Title: Tc00.1047053506247.310 (Cytochrome b5 heme-binding domain-containing protein) in Trypanosoma cruzi

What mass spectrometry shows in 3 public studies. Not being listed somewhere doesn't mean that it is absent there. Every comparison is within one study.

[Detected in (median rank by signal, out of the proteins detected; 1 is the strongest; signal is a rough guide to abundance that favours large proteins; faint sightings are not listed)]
  epimastigotes; no. 710 of 7500 (1 study)
  trypomastigotes; no. 770 of 3400 (1 study)
  cultured cells (Trypanosoma cruzi with Rattus norvegicus); no. 830 of 3100 (1 study)
  amastigotes; no. 1200 of 4700 (1 study)
  cultured cells; no. 960 of 2600 (2 studies, 760 to 1200)

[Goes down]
  cell-derived trypomastigotes vs epimastigotes [Trypanosoma cruzi Sylvio X10 cell culture-derived trypomastigotes from infected H9-C2 cardiomyocyte cultures vs Trypanosoma cruzi Sylvio X10 epimastigotes from axenic culture]: 1.6× (n=4)